== RNA-bound proteins captured by UV crosslinking in untreated neonatal rat cardiomyocytes ==

Primary cardiomyocytes from newborn rats were cultured without treatment and exposed to UV light, which covalently links proteins to the RNA they touch. Polyadenylated RNA was then pulled out with oligo(dT) beads, and the co-purified proteins were compared with those from cells that were not irradiated. Proteins recovered more strongly after crosslinking are taken as direct mRNA binders.

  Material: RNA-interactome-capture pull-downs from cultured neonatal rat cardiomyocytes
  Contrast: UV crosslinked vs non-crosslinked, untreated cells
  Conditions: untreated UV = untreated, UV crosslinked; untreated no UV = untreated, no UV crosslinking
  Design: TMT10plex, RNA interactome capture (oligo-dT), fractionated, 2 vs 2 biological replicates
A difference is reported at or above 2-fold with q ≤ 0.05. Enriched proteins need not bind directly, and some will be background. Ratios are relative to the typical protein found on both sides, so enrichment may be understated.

Of 649 proteins compared, 4 were enriched.

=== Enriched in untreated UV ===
Heterogeneous nuclear ribonucleoprotein H2 (Hnrnph2): 5.4x, 2/2 agree; Protein U2af2 (U2AF2): 4.2x, 2/2 agree; Protein Tardbp (TARDBP): 3.9x, 2/2 agree; Protein RGD1562399 (RPS2): 2.9x, 2/2 agree.

The strongest UV-dependent proteins are nuclear RNA-binding factors involved in pre-mRNA processing: hnRNP H2, the splicing factor U2AF2 and TDP-43 (Tardbp), together with a small-subunit ribosomal protein. Only a handful of proteins pass the threshold here, so many true RNA binders in these cells are likely missing from this comparison.